# alphaTub67C Tubulin alpha-4 chain, Drosophila melanogaster

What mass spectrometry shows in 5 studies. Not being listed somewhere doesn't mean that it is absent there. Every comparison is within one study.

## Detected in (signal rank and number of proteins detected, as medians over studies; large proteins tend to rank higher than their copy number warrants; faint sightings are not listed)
* preblastoderm embryo extract — no. 62 of 2500 (1 study)
* embryo — no. 170 of 1600 (1 study)
* whole body — no. 720 of 3100 (1 study)

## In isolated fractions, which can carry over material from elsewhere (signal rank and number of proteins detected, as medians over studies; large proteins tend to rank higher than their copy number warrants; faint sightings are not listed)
* embryo, nucleus — no. 120 of 3600 (1 study)
* embryo, nuclear matrix — no. 360 of 1300 (1 study)